FAD-dependent oxidoreductase domain-containing protein 1 (Foxred1), Rattus norvegicus [D3ZEH2]

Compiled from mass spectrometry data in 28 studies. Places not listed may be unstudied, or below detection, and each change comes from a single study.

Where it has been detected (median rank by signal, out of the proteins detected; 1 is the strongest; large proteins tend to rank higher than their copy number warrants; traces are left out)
- spinal cord [no. 950 of 6700 (2 studies, 370 to 1500)]
- right ventricle [no. 1700 of 5300 (1 study)]
- heart left ventricle [no. 1400 of 3300 (4 studies, 1200 to 1700)]
- heart [no. 1600 of 4400 (7 studies, 1000 to 3100)]
- left ventricle [no. 1800 of 5400 (1 study)]
- atrial cardiomyocytes [no. 1800 of 4400 (1 study)]
- kidney tubules [no. 2200 of 5900 (1 study)]
- glomerulus [no. 2600 of 6200 (1 study)]
- kidney [no. 2900 of 7600 (2 studies, 2900 to 3000)]
- right atrium [no. 2600 of 5700 (1 study)]
- left atrium [no. 2700 of 5600 (1 study)]
- bone marrow mesenchymal stromal cells [no. 3300 of 7300 (1 study)]
- frontal cortex [no. 3100 of 5800 (2 studies, 2600 to 3600)]
- hippocampus [no. 3800 of 8000 (3 studies, 3700 to 3800)]
- liver [no. 3400 of 5900 (2 studies, 3000 to 3900)]
- cardiomyocytes [no. 3500 of 5500 (1 study)]
- INS-1E cells [no. 4800 of 10000 (1 study)]
- primitive heart tube [no. 4800 of 7100 (1 study)]

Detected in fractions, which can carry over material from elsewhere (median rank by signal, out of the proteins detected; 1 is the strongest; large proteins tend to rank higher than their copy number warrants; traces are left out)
- liver, microsomes [no. 1200 of 5400 (1 study)]
- INS-1E cells, nucleus [no. 2500 of 9300 (1 study)]

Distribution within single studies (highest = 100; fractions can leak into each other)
- right ventricle 100, left ventricle 94, right atrium 41, left atrium 40
- fractions of INS-1E cells: nucleus 100, membranes 71, whole 31, cytoplasm 7

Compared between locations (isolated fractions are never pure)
- cytoplasm vs total lysate — Rattus norvegicus INS-1E cells — 6.4× lower (n=3)
- membrane fraction vs total lysate — Rattus norvegicus INS-1E cells — 1.9× higher (n=3)
- nucleus vs total lysate — Rattus norvegicus INS-1E cells — 3× higher (n=3)
- left atrium vs left ventricle — heart tissue of rats — 2.3× lower (n=3)
- right atrium vs right ventricle — heart tissue of rats — 2.4× lower (n=3)